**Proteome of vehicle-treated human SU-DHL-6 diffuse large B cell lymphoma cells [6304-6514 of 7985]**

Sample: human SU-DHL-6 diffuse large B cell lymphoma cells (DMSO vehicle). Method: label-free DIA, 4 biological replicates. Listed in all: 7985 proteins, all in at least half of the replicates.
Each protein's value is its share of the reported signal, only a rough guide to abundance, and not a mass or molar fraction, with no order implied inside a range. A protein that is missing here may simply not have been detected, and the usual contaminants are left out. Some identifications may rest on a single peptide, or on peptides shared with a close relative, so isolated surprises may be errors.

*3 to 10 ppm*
  ABHD5
  ABITRAM
  ADA2
  ADCK1
  AFF3
  ALDH2
  ALKBH4
  AMOTL1
  AP5S1
  APH1B
  ARFRP1
  ARL17A
  B4GAT1
  BANP
  C15orf39
  C2CD3
  C5orf24
  CASTOR1
  CCDC32
  CCDC77
  CCDC90B
  CEBPB
  CEP63
  CFAP97
  CHD9
  CHST11
  CIB1
  CINP
  CLEC2B
  CLK2
  CNNM4
  COA1
  CPXM1
  CRYL1
  DHX34
  DMXL2
  DNLZ
  DTWD2
  EOGT
  ERO1B
  FAM117A
  FAM168A
  FAM177A1
  FAM20B
  FBXL3
  FBXO33
  FKBP7
  GDAP2
  GPR18
  GSTM4
  HACE1
  HECA
  HSPBAP1
  IL17RA
  ING1
  ITGB1BP1
  ITPR2
  JMJD1C
  JMJD4
  KBTBD4
  KDM4C
  KDM5A
  KIF18A
  KRTCAP2
  LDLRAD4
  LENG9
  LIN9
  LRP1
  MARCHF3
  MBIP
  MCM9
  MIDEAS
  MKNK1
  MMAA
  MSRB2
  N4BP3
  NAPB
  NCKAP5L
  NCOA6
  NEIL1
  NMT2
  NOTCH2
  NPRL2
  NRDE2
  NUDT19
  OMA1
  P2RX4
  PAAT
  PARP15
  PDCD2
  PDE3B
  PDLIM2
  PDZD8
  PIGM
  PLCXD1
  PLEKHB2
  POMP
  PRKAR1B
  PSMG4
  RAB30
  RAP2C
  RASSF1
  RECQL5
  REXO1
  RPUSD1
  RSRC2
  SAMD9L
  SFXN5
  SIK3
  SLC16A6
  SLC25A42
  SLC35A2
  SLC39A10
  SLC41A1
  SLX4
  SMCR8
  SMPD2
  SNX11
  SOX7
  SP1
  SPOP
  STK38L
  SVIL
  TANC2
  TBC1D20
  TCF20
  TCHP
  TEX2
  TMC6
  TMEM167B
  TMEM63C
  TNRC6C
  TOR2A
  TROAP
  UBN1
  UQCC2
  URM1
  USP1
  USP12
  WDR20
  WRAP73
  YIPF5
  ZC3H3
  ZCCHC7
  ZFAND3
  ZFP82
  ZNF100
  ZNF331
  ZNF668

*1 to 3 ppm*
  ABCG1
  ACVR1
  ADIPOR1
  AGPAT1
  AKAP10
  ANAPC4
  AP1S3
  ARID3B
  ASS1
  BCL2
  CBFA2T2
  CEBPZOS
  CHD6
  CHPF2
  CTNND1
  DENND1A
  DENND6A
  DPH6
  ERF
  FAM83D
  FBLN1
  FBXO11
  FMNL2
  FSD1L
  GLCCI1
  GRB10
  HERPUD2
  ICE1
  ITFG2
  KIF3B
  KLHL11
  MIB2
  NEURL1B
  OCRL
  PCNX3
  PKN2
  POLR3GL
  PWWP2A
  RGP1
  RNF135
  SCAI
  SCAPER
  SDSL
  SGPP1
  SHFL
  SIDT2
  SPG11
  SUPT20H
  SUPT7L
  SVIP
  TARS3
  TEFM
  TNS1
  TRAF3
  UQCC5
  VAV3
  ZCCHC17
  ZHX1
  ZKSCAN1
  ZNF106
  ZNF561
  ZNF77